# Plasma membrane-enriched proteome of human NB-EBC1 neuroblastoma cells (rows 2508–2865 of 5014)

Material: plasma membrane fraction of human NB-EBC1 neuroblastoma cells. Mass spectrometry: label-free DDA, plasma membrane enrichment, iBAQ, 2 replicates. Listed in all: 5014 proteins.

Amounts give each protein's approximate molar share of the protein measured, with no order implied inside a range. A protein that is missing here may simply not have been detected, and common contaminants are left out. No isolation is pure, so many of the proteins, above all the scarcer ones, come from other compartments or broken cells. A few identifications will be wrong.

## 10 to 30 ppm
{"Gene": "AAGAB", "Known location": "cytoplasm and cytosol"}
{"Gene": "ABCC10", "Known location": "cell membrane and basolateral cell membrane"}
{"Gene": "ACAA2", "Known location": "mitochondrion"}
{"Gene": "ACACA", "Known location": "cytoplasm and cytosol"}
{"Gene": "ACBD5", "Known location": "peroxisome"}
{"Gene": "ACSL1", "Known location": "mitochondrion and peroxisome"}
{"Gene": "ADAM17", "Known location": "cell membrane"}
{"Gene": "ADD2", "Known location": "cytoplasm and cytoskeleton"}
{"Gene": "ADPRS", "Known location": "nucleus and cytoplasm"}
{"Gene": "ADRM1", "Known location": "cytoplasm and nucleus"}
{"Gene": "AGPAT4", "Known location": "endoplasmic reticulum"}
{"Gene": "AHNAK", "Known location": "nucleus"}
{"Gene": "API5", "Known location": "nucleus and cytoplasm"}
{"Gene": "APPL2", "Known location": "early endosome membrane and nucleus"}
{"Gene": "ARL13B", "Known location": "cell projection and cilium membrane"}
{"Gene": "ATG16L1", "Known location": "cytoplasm and preautophagosomal structure membrane"}
{"Gene": "ATG9A", "Known location": "preautophagosomal structure membrane and cytoplasmic vesicle"}
{"Gene": "ATP11B", "Known location": "recycling endosome membrane and early endosome"}
{"Gene": "ATP1A2", "Known location": "membrane and cell membrane"}
{"Gene": "ATP8A1", "Known location": "cytoplasmic vesicle and secretory vesicle"}
{"Gene": "ATP9A", "Known location": "early endosome membrane and recycling endosome membrane"}
{"Gene": "B4GALT3", "Known location": "Golgi"}
{"Gene": "BCL2", "Known location": "mitochondrion and nucleus"}
{"Gene": "BLVRA", "Known location": "cytoplasm and cytosol"}
{"Gene": "BMPR1A", "Known location": "cell membrane and cell surface"}
{"Gene": "BMPR1B", "Known location": "cell membrane"}
{"Gene": "BSCL2", "Known location": "endoplasmic reticulum and lipid droplet"}
{"Gene": "BTN3A3", "Known location": "cell membrane"}
{"Gene": "BUD31", "Known location": "nucleus"}
{"Gene": "C1orf198", "Known location": "cytoplasm"}
{"Gene": "C2CD2L", "Known location": "endoplasmic reticulum and cell membrane"}
{"Gene": "CALD1", "Known location": "cytoplasm and cytoskeleton"}
{"Gene": "CD2BP2", "Known location": "cytoplasm and nucleus"}
{"Gene": "CD46", "Known location": "cytoplasmic vesicle and secretory vesicle"}
{"Gene": "CDC42BPB", "Known location": "cytoplasm and cell membrane"}
{"Gene": "CDK17", "Known location": ""}
{"Gene": "CDKN2A/CDKN2B", "Known location": "cytoplasm and nucleus"}
{"Gene": "CEMIP2", "Known location": "cell membrane"}
{"Gene": "CEPT1", "Known location": "endoplasmic reticulum and nucleus"}
{"Gene": "CERS5", "Known location": "endoplasmic reticulum"}
{"Gene": "CHMP2A", "Known location": "late endosome membrane and nucleus"}
{"Gene": "CHRNB4", "Known location": "synaptic cell membrane and cell membrane"}
{"Gene": "CLSTN3", "Known location": "postsynaptic cell membrane and endoplasmic reticulum"}
{"Gene": "CNOT9", "Known location": "nucleus and cytoplasm"}
{"Gene": "COA1", "Known location": "mitochondrion"}
{"Gene": "COG4", "Known location": "cytoplasm and cytosol"}
{"Gene": "COG8", "Known location": "Golgi"}
{"Gene": "COMMD5", "Known location": "cytoplasm and nucleus"}
{"Gene": "COPS4", "Known location": "cytoplasm and nucleus"}
{"Gene": "CORO1A", "Known location": "cytoplasm and cytoskeleton"}
{"Gene": "COX7C", "Known location": "mitochondrion"}
{"Gene": "CPE", "Known location": "cytoplasmic vesicle and secretory vesicle"}
{"Gene": "CPLX1", "Known location": "cytoplasm and cytosol"}
{"Gene": "CPSF3", "Known location": "nucleus"}
{"Gene": "CRK", "Known location": "cytoplasm and cell membrane"}
{"Gene": "CRYZ", "Known location": "cytoplasm"}
{"Gene": "CSNK1E", "Known location": "cytoplasm and nucleus"}
{"Gene": "CST3", "Known location": "secreted"}
{"Gene": "CTNNAL1", "Known location": "cytoplasm and cytoskeleton"}
{"Gene": "CUX1", "Known location": "Golgi"}
{"Gene": "DCTN3", "Known location": "cytoplasm and cytoskeleton"}
{"Gene": "DDX39A", "Known location": "nucleus and cytoplasm"}
{"Gene": "DENR", "Known location": "cytoplasm"}
{"Gene": "DGKK", "Known location": "cell membrane"}
{"Gene": "DHFR", "Known location": "mitochondrion and cytoplasm"}
{"Gene": "DIP2B", "Known location": "cell projection and dendrite"}
{"Gene": "DLST", "Known location": "mitochondrion and nucleus"}
{"Gene": "DNAJC11", "Known location": "mitochondrion"}
{"Gene": "DNAJC25", "Known location": "membrane"}
{"Gene": "DTD1", "Known location": "nucleus and cytoplasm"}
{"Gene": "EDC4", "Known location": "cytoplasm and p-body"}
{"Gene": "EDEM3", "Known location": "endoplasmic reticulum"}
{"Gene": "EFR3A", "Known location": "cell membrane and cytoplasm"}
{"Gene": "EGFLAM", "Known location": "secreted and extracellular space"}
{"Gene": "EIF1AY", "Known location": "cytoplasm"}
{"Gene": "EIF2B2", "Known location": "cytoplasm and cytosol"}
{"Gene": "EIF3C/EIF3CL", "Known location": "cytoplasm"}
{"Gene": "EIF3D", "Known location": "cytoplasm"}
{"Gene": "EIF3K", "Known location": "nucleus and cytoplasm"}
{"Gene": "EIF4A2", "Known location": ""}
{"Gene": "EIF4B", "Known location": ""}
{"Gene": "EIF5B", "Known location": "cytoplasm"}
{"Gene": "EMC10", "Known location": "endoplasmic reticulum and secreted"}
{"Gene": "EMG1", "Known location": "nucleus and nucleolus"}
{"Gene": "EPHA2", "Known location": "cell membrane and cell projection"}
{"Gene": "EPHB4", "Known location": "cell membrane"}
{"Gene": "ERAP1", "Known location": "endoplasmic reticulum"}
{"Gene": "ESD", "Known location": "cytoplasm and cytoplasmic vesicle"}
{"Gene": "EXOC1", "Known location": "midbody and midbody ring"}
{"Gene": "EXOC5", "Known location": "cytoplasm and midbody"}
{"Gene": "EXOC7", "Known location": "cytoplasm and cytosol"}
{"Gene": "EXOSC2", "Known location": "cytoplasm and nucleus"}
{"Gene": "EXOSC8", "Known location": "cytoplasm and nucleus"}
{"Gene": "FAF1", "Known location": "nucleus"}
{"Gene": "FAM163B", "Known location": "membrane"}
{"Gene": "FAM171A2", "Known location": "membrane"}
{"Gene": "FAM174A", "Known location": "membrane"}
{"Gene": "FAM8A1", "Known location": "membrane"}
{"Gene": "FKBP14", "Known location": "endoplasmic reticulum"}
{"Gene": "FRS2", "Known location": "endomembrane system"}
{"Gene": "FUNDC2", "Known location": "mitochondrion and nucleus"}
{"Gene": "GALNT7", "Known location": "Golgi"}
{"Gene": "GDAP2", "Known location": ""}
{"Gene": "GDE1", "Known location": "cell membrane and cytoplasmic vesicle membrane"}
{"Gene": "GFPT1", "Known location": ""}
{"Gene": "GIT1", "Known location": "cytoplasm and synapse"}
{"Gene": "GIT2", "Known location": ""}
{"Gene": "GLT8D1", "Known location": "membrane"}
{"Gene": "GLTP", "Known location": "cytoplasm"}
{"Gene": "GLUD1/GLUD2", "Known location": "mitochondrion and endoplasmic reticulum"}
{"Gene": "GNE", "Known location": "cytoplasm and cytosol"}
{"Gene": "GNPNAT1", "Known location": "Golgi and endosome membrane"}
{"Gene": "GORAB", "Known location": "cytoplasm and Golgi"}
{"Gene": "GOT2", "Known location": "mitochondrion and cell membrane"}
{"Gene": "GPR155", "Known location": "lysosome"}
{"Gene": "GPRIN1", "Known location": "cell membrane and cell projection"}
{"Gene": "GRAMD4", "Known location": "mitochondrion and endoplasmic reticulum"}
{"Gene": "GRHPR", "Known location": ""}
{"Gene": "GRID1", "Known location": "postsynaptic cell membrane"}
{"Gene": "GRIPAP1", "Known location": "early endosome membrane and recycling endosome membrane"}
{"Gene": "GSK3A", "Known location": ""}
{"Gene": "GSKIP", "Known location": "cytoplasm and nucleus"}
{"Gene": "GTF2E2", "Known location": "nucleus"}
{"Gene": "GTF3C4", "Known location": "nucleus"}
{"Gene": "GXYLT1", "Known location": "membrane"}
{"Gene": "H1-4", "Known location": "nucleus and chromosome"}
{"Gene": "HDHD2", "Known location": ""}
{"Gene": "HERPUD2", "Known location": "membrane"}
{"Gene": "HINT3", "Known location": "cytoplasm and nucleus"}
{"Gene": "HMGA1", "Known location": "nucleus and chromosome"}
{"Gene": "HNRNPF", "Known location": "nucleus and nucleoplasm"}
{"Gene": "HPCAL4", "Known location": ""}
{"Gene": "HS1BP3", "Known location": ""}
{"Gene": "IFT27", "Known location": "cell projection and cilium"}
{"Gene": "INF2", "Known location": "cytoplasm and perinuclear region"}
{"Gene": "ITCH", "Known location": "cell membrane and cytoplasm"}
{"Gene": "ITPA", "Known location": "cytoplasm"}
{"Gene": "JAK1", "Known location": "endomembrane system"}
{"Gene": "KCMF1", "Known location": "cytoplasm and late endosome"}
{"Gene": "KCNJ8", "Known location": "membrane"}
{"Gene": "KCT2", "Known location": "membrane"}
{"Gene": "KIF2A", "Known location": "cytoplasm and cytoskeleton"}
{"Gene": "KPNA6", "Known location": ""}
{"Gene": "LEPROT", "Known location": "Golgi and endosome membrane"}
{"Gene": "LIMS1", "Known location": "cell junction and focal adhesion"}
{"Gene": "LMF2", "Known location": "endoplasmic reticulum"}
{"Gene": "LMTK2", "Known location": "membrane"}
{"Gene": "LRFN1", "Known location": "membrane and synapse"}
{"Gene": "LRP6", "Known location": "cell membrane and endoplasmic reticulum"}
{"Gene": "LRRC4B", "Known location": "membrane and presynaptic cell membrane"}
{"Gene": "LYSMD3", "Known location": "cell membrane and Golgi"}
{"Gene": "MAN1B1", "Known location": "endoplasmic reticulum"}
{"Gene": "MANBAL", "Known location": "membrane"}
{"Gene": "MANEA", "Known location": "Golgi"}
{"Gene": "MAP4", "Known location": "cytoplasm and cytoskeleton"}
{"Gene": "MARCHF6", "Known location": "endoplasmic reticulum"}
{"Gene": "MAVS", "Known location": "mitochondrion and peroxisome"}
{"Gene": "MBOAT2", "Known location": "endoplasmic reticulum"}
{"Gene": "MCM2", "Known location": "nucleus and chromosome"}
{"Gene": "ME1", "Known location": "cytoplasm"}
{"Gene": "MEAF6", "Known location": "nucleus and nucleolus"}
{"Gene": "METTL13", "Known location": "cytoplasm and nucleus"}
{"Gene": "MFSD6", "Known location": "membrane"}
{"Gene": "MITD1", "Known location": "late endosome membrane and midbody"}
{"Gene": "MLST8", "Known location": "lysosome and cytoplasm"}
{"Gene": "MMP14", "Known location": "cell membrane and melanosome"}
{"Gene": "MNAT1", "Known location": "nucleus"}
{"Gene": "MPP1", "Known location": "cell membrane and cell projection"}
{"Gene": "MPV17", "Known location": "mitochondrion"}
{"Gene": "MRPL13", "Known location": "mitochondrion"}
{"Gene": "MRPL16", "Known location": "mitochondrion"}
{"Gene": "MRPL24", "Known location": "mitochondrion"}
{"Gene": "MRPL49", "Known location": "mitochondrion"}
{"Gene": "MRPL50", "Known location": "mitochondrion"}
{"Gene": "MRPS21", "Known location": "mitochondrion"}
{"Gene": "MRPS30", "Known location": "mitochondrion"}
{"Gene": "MT-CO1", "Known location": "mitochondrion"}
{"Gene": "MTCL3", "Known location": "membrane"}
{"Gene": "MYBBP1A", "Known location": "cytoplasm and nucleus"}
{"Gene": "MYEF2", "Known location": "nucleus"}
{"Gene": "MYL3/MYL1", "Known location": ""}
{"Gene": "MZT2B/MZT2A", "Known location": "cytoplasm and cytoskeleton"}
{"Gene": "NAA10", "Known location": "cytoplasm and nucleus"}
{"Gene": "NAF1", "Known location": "cytoplasm and nucleus"}
{"Gene": "NCBP1", "Known location": "nucleus and cytoplasm"}
{"Gene": "NDC1", "Known location": "nucleus and nuclear pore complex"}
{"Gene": "NDFIP2", "Known location": "endosome membrane and Golgi"}
{"Gene": "NDRG2", "Known location": "cytoplasm and perinuclear region"}
{"Gene": "NDUFA7", "Known location": "mitochondrion"}
{"Gene": "NDUFAF4", "Known location": "mitochondrion and membrane"}
{"Gene": "NECAP1", "Known location": "cytoplasmic vesicle and clathrin-coated vesicle membrane"}
{"Gene": "NHLRC3", "Known location": "secreted"}
{"Gene": "NIBAN1", "Known location": "cytoplasm and membrane"}
{"Gene": "NIBAN2", "Known location": "cytoplasm and cytosol"}
{"Gene": "NIT2", "Known location": "cytoplasm"}
{"Gene": "NLGN2", "Known location": "cell membrane and postsynaptic cell membrane"}
{"Gene": "NOP16", "Known location": "nucleus and nucleolus"}
{"Gene": "NRM", "Known location": "nucleus"}
{"Gene": "NRP2", "Known location": "membrane and secreted"}
{"Gene": "NSUN5", "Known location": "nucleus and nucleolus"}
{"Gene": "NTNG1", "Known location": "cell membrane"}
{"Gene": "NUBP2", "Known location": "nucleus and cytoplasm"}
{"Gene": "NUDT10", "Known location": "cytoplasm"}
{"Gene": "NUDT21", "Known location": "nucleus and cytoplasm"}
{"Gene": "NUMB", "Known location": "cell membrane and endosome membrane"}
{"Gene": "NUP205", "Known location": "nucleus and nuclear pore complex"}
{"Gene": "NUP88", "Known location": "nucleus and nuclear pore complex"}
{"Gene": "OSBPL1A", "Known location": "late endosome"}
{"Gene": "OSBPL5", "Known location": "endoplasmic reticulum"}
{"Gene": "OSTF1", "Known location": "cytoplasm"}
{"Gene": "OXA1L", "Known location": "mitochondrion"}
{"Gene": "PAFAH1B1", "Known location": "cytoplasm and cytoskeleton"}
{"Gene": "PBXIP1", "Known location": "cytoplasm and cytoskeleton"}
{"Gene": "PCDHB2", "Known location": "cell membrane"}
{"Gene": "PDCD4", "Known location": "nucleus and cytoplasm"}
{"Gene": "PDE2A", "Known location": "cell membrane and mitochondrion"}
{"Gene": "PDHB", "Known location": "mitochondrion"}
{"Gene": "PDXP", "Known location": "cytoplasm and cytosol"}
{"Gene": "PEX14", "Known location": "peroxisome"}
{"Gene": "PEX26", "Known location": "peroxisome"}
{"Gene": "PEX6", "Known location": "cytoplasm and cytosol"}
{"Gene": "PHF6", "Known location": "nucleus and nucleolus"}
{"Gene": "PIK3IP1", "Known location": "cell membrane"}
{"Gene": "PIK3R4", "Known location": "late endosome and cytoplasmic vesicle"}
{"Gene": "PKMYT1", "Known location": "endoplasmic reticulum and Golgi"}
{"Gene": "PLA2G15", "Known location": "lysosome and secreted"}
{"Gene": "PLCB4", "Known location": "cell membrane"}
{"Gene": "PLPP6", "Known location": "endoplasmic reticulum and nucleus"}
{"Gene": "PLTP", "Known location": "secreted and nucleus"}
{"Gene": "PNPLA6", "Known location": "endoplasmic reticulum"}
{"Gene": "POLR2J3/POLR2J2/POLR2J", "Known location": "nucleus"}
{"Gene": "POMGNT1", "Known location": "Golgi"}
{"Gene": "POMGNT2", "Known location": "endoplasmic reticulum"}
{"Gene": "PPME1", "Known location": ""}
{"Gene": "PPP1R16A", "Known location": "cell membrane"}
{"Gene": "PPP1R8", "Known location": "nucleus and cytoplasm"}
{"Gene": "PPT2", "Known location": "lysosome"}
{"Gene": "PRKAA1", "Known location": "cytoplasm and nucleus"}
{"Gene": "PSMB5", "Known location": "cytoplasm and nucleus"}
{"Gene": "PSMD10", "Known location": "cytoplasm and nucleus"}
{"Gene": "PTDSS2", "Known location": "endoplasmic reticulum"}
{"Gene": "PTPRS", "Known location": "cell membrane and cell projection"}
{"Gene": "PXMP2", "Known location": "peroxisome"}
{"Gene": "PYCR2", "Known location": "cytoplasm and mitochondrion"}
{"Gene": "RAB15", "Known location": "cell membrane"}
{"Gene": "RAB33B", "Known location": "Golgi and preautophagosomal structure membrane"}
{"Gene": "RABGAP1", "Known location": "cytoplasm and cytosol"}
{"Gene": "RAP1GDS1", "Known location": "cytoplasm and cytosol"}
{"Gene": "RBM14", "Known location": "nucleus and nucleolus"}
{"Gene": "RBM28", "Known location": "nucleus and nucleolus"}
{"Gene": "RCC1", "Known location": "nucleus and chromosome"}
{"Gene": "RCC2", "Known location": "nucleus and nucleolus"}
{"Gene": "RNF130", "Known location": "membrane and cytoplasm"}
{"Gene": "RNPEP", "Known location": "secreted"}
{"Gene": "ROR2", "Known location": "cell membrane"}
{"Gene": "RPA2", "Known location": "nucleus and pml body"}
{"Gene": "RPL22L1", "Known location": ""}
{"Gene": "RPS19BP1", "Known location": "nucleus and nucleolus"}
{"Gene": "RRM1", "Known location": "cytoplasm"}
{"Gene": "RSU1", "Known location": ""}
{"Gene": "RTL1", "Known location": "membrane"}
{"Gene": "SAC3D1", "Known location": "cytoplasm and cytoskeleton"}
{"Gene": "SAR1B", "Known location": "endoplasmic reticulum and Golgi"}
{"Gene": "SART1", "Known location": "nucleus"}
{"Gene": "SEC23A", "Known location": "cytoplasmic vesicle and copii-coated vesicle membrane"}
{"Gene": "SEC24C", "Known location": "cytoplasmic vesicle and copii-coated vesicle membrane"}
{"Gene": "SEPTIN11", "Known location": "cytoplasm and cytoskeleton"}
{"Gene": "SESTD1", "Known location": ""}
{"Gene": "SF3A1", "Known location": "nucleus"}
{"Gene": "SH3BGRL", "Known location": "cytoplasm and cytosol"}
{"Gene": "SLC18B1", "Known location": "cytoplasmic vesicle and secretory vesicle membrane"}
{"Gene": "SLC20A2", "Known location": "cell membrane and apical cell membrane"}
{"Gene": "SLC26A11", "Known location": "cell membrane and lysosome"}
{"Gene": "SLC27A1", "Known location": "cell membrane and endomembrane system"}
{"Gene": "SLC27A2", "Known location": "endoplasmic reticulum and peroxisome"}
{"Gene": "SLC2A13", "Known location": "cell membrane"}
{"Gene": "SLC30A9", "Known location": "mitochondrion and nucleus"}
{"Gene": "SLC35B1", "Known location": "endoplasmic reticulum"}
{"Gene": "SLC39A7", "Known location": "endoplasmic reticulum and Golgi"}
{"Gene": "SLC41A1", "Known location": "cell membrane and basolateral cell membrane"}
{"Gene": "SLC8A3", "Known location": "cell membrane and perikaryon"}
{"Gene": "SLCO3A1", "Known location": "basolateral cell membrane and apical cell membrane"}
{"Gene": "SMARCC2", "Known location": "nucleus"}
{"Gene": "SMN1", "Known location": "nucleus and gem"}
{"Gene": "SMPD1", "Known location": "lysosome and lipid droplet"}
{"Gene": "SNF8", "Known location": "cytoplasm and endosome membrane"}
{"Gene": "SNW1", "Known location": "nucleus"}
{"Gene": "SNX1", "Known location": "endosome membrane and Golgi"}
{"Gene": "SNX27", "Known location": "early endosome membrane and cytoplasm"}
{"Gene": "SNX5", "Known location": "endosome and early endosome"}
{"Gene": "SPC25", "Known location": "nucleus and chromosome"}
{"Gene": "SPR", "Known location": "cytoplasm"}
{"Gene": "SPRY2", "Known location": "cytoplasm and cytoskeleton"}
{"Gene": "SRGAP2", "Known location": "cell membrane and cell projection"}
{"Gene": "SRM", "Known location": ""}
{"Gene": "SRP72", "Known location": "cytoplasm and endoplasmic reticulum"}
{"Gene": "STC2", "Known location": "secreted"}
{"Gene": "STIM1", "Known location": "cell membrane and endoplasmic reticulum"}
{"Gene": "STK26", "Known location": "cytoplasm and Golgi"}
{"Gene": "SUCO", "Known location": "rough endoplasmic reticulum membrane"}
{"Gene": "SUN1", "Known location": "nucleus"}
{"Gene": "SYNJ1", "Known location": "cytoplasm and perinuclear region"}
{"Gene": "TACO1", "Known location": "mitochondrion"}
{"Gene": "TAX1BP3", "Known location": "cytoplasm and nucleus"}
{"Gene": "TIA1", "Known location": "nucleus and cytoplasm"}
{"Gene": "TIMMDC1", "Known location": "mitochondrion"}
{"Gene": "TIMP1", "Known location": "secreted"}
{"Gene": "TJP1", "Known location": "cell membrane and cell junction"}
{"Gene": "TLCD4", "Known location": "membrane"}
{"Gene": "TMCC1", "Known location": "endoplasmic reticulum"}
{"Gene": "TMEFF1", "Known location": "cell membrane"}
{"Gene": "TMEM100", "Known location": "cell membrane and membrane"}
{"Gene": "TMEM132A", "Known location": "Golgi and endoplasmic reticulum"}
{"Gene": "TMEM168", "Known location": "nucleus"}
{"Gene": "TMEM248", "Known location": "membrane"}
{"Gene": "TMEM38B", "Known location": "endoplasmic reticulum"}
{"Gene": "TMEM44", "Known location": "membrane"}
{"Gene": "TMEM70", "Known location": "mitochondrion"}
{"Gene": "TMEM87B", "Known location": "Golgi"}
{"Gene": "TMX2", "Known location": "endoplasmic reticulum and mitochondrion"}
{"Gene": "TNPO3", "Known location": "nucleus and cytoplasm"}
{"Gene": "TOMM34", "Known location": "cytoplasm and mitochondrion"}
{"Gene": "TOP2B", "Known location": "nucleus and nucleolus"}
{"Gene": "TOR3A", "Known location": "cytoplasm and endoplasmic reticulum"}
{"Gene": "TP53I3", "Known location": ""}
{"Gene": "TPM2", "Known location": "cytoplasm and cytoskeleton"}
{"Gene": "TRIM13", "Known location": "endoplasmic reticulum"}
{"Gene": "TRIM4", "Known location": "cytoplasm"}
{"Gene": "TRIP12", "Known location": "nucleus and nucleoplasm"}
{"Gene": "TSPYL5", "Known location": ""}
{"Gene": "TTC4", "Known location": "nucleus and nucleoplasm"}
{"Gene": "TTYH2", "Known location": "cell membrane"}
{"Gene": "UBA3", "Known location": ""}
{"Gene": "UBE2Z", "Known location": "cytoplasm and nucleus"}
{"Gene": "UBL5", "Known location": "cytoplasm and nucleus"}
{"Gene": "UCHL3", "Known location": "cytoplasm"}
{"Gene": "UGDH", "Known location": ""}
{"Gene": "UGP2", "Known location": "cytoplasm"}
{"Gene": "UMPS", "Known location": ""}
{"Gene": "UNC119B", "Known location": "cell projection and cilium"}
{"Gene": "UNC5B", "Known location": "cell membrane and membrane raft"}
{"Gene": "USP11", "Known location": "nucleus and cytoplasm"}
{"Gene": "USP9X", "Known location": "cytoplasm and cytosol"}
{"Gene": "UTP3", "Known location": "nucleus and nucleolus"}
{"Gene": "VARS1", "Known location": ""}
{"Gene": "VPS13A", "Known location": "mitochondrion and endoplasmic reticulum"}
{"Gene": "VPS33B", "Known location": "late endosome membrane and lysosome"}
{"Gene": "VPS51", "Known location": "Golgi and recycling endosome"}
{"Gene": "WASHC5", "Known location": "cytoplasm and cytosol"}
{"Gene": "WFS1", "Known location": "endoplasmic reticulum and cytoplasmic vesicle"}
{"Gene": "XKR5", "Known location": "cell membrane"}
{"Gene": "YIPF1", "Known location": "Golgi and late endosome membrane"}
{"Gene": "ZC3HAV1", "Known location": "cytoplasm and nucleus"}
{"Gene": "ZC3HAV1L", "Known location": ""}
{"Gene": "ZC3HC1", "Known location": "nucleus"}
{"Gene": "ZDHHC21", "Known location": "Golgi and cell membrane"}
{"Gene": "ZNF512", "Known location": "nucleus"}
{"Gene": "ZYX", "Known location": "cytoplasm and cytoskeleton"}